== Effect of 10 Gy γ-irradiation on small extracellular vesicle proteins from immortalized human breast fibroblasts (label-free) ==

Immortalized fibroblasts from healthy human breast reduction tissue were exposed to 10 Gy of γ-radiation to model the effect of radiotherapy on the breast stroma, and small extracellular vesicles were isolated from their medium by differential ultracentrifugation. Vesicle proteins from irradiated and unirradiated cells were compared by label-free mass spectrometry. Ionizing radiation causes DNA damage, activating p53 and often driving fibroblasts toward senescence.

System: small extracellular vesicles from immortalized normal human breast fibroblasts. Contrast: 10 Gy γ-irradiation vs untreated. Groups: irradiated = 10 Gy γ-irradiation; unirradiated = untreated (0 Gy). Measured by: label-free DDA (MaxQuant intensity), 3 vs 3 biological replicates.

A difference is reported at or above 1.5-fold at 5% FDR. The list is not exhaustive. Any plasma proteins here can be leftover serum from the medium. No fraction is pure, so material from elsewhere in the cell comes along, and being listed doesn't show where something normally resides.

Of 1130 proteins tested, 1 was higher and none lower in “irradiated” than in “unirradiated”.

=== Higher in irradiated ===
symbol	protein name	factor
CD82	CD82 antigen	7.7-fold

CD82 (KAI1), a tetraspanin enriched in vesicle membranes and a known transcriptional target of p53, which is activated by DNA damage, rises 7.7-fold. Histones as a group also tend to be higher in vesicles from irradiated cells.